Title: hbbe3 (Hemoglobin beta embryonic-3), Danio rerio

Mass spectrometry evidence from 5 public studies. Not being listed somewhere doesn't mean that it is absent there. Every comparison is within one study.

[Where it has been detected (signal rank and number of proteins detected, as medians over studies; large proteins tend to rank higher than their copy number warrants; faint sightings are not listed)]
embryo | rank 130 of 1000 (2 studies, 120 to 130)
endothelial cells | rank 510 of 2000 (1 study)
larva | rank 520 of 1300 (1 study)
larval trunk | rank 1600 of 5700 (1 study)